Title: Plasmodium falciparum PF3D7_1109900 – 60S ribosomal protein L36 [Q8I713]

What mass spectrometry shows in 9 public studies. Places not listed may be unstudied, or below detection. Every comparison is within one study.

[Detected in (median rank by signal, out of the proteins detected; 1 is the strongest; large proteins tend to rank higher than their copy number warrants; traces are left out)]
* asexual blood stage (Plasmodium falciparum with Homo sapiens) | no. 250 of 5900 (1 study)
* cultured cells (Plasmodium falciparum with Homo sapiens) | no. 180 of 2500 (1 study)
* gametocytes | no. 240 of 4300 (1 study)
* cultured cells | no. 280 of 3500 (3 studies, 200 to 650)
* stage V gametocytes | no. 280 of 2300 (1 study)

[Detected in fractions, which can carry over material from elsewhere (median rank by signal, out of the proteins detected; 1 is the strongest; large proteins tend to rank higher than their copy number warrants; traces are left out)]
* gametocytes, 35-45% sucrose fraction | no. 340 of 1700 (1 study)
* gametocytes, 45-60% sucrose fraction | no. 380 of 1700 (1 study)
* gametocytes, 25-35% sucrose fraction | no. 380 of 1600 (1 study)

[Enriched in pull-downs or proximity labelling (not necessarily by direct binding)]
* PF3D7_1451200-GFP pull-down vs control beads — GFP-trap pull-downs from nuclear extract of mixed-stage asexual Plasmodium falciparum 3D7 parasites — 2.2-fold (n=4)
* GEXP15-HA-GFP IP vs parental strain IP — anti-GFP immunoprecipitates from soluble extracts of Plasmodium falciparum 3D7 late trophozoites and schizonts — 9-fold (n=3)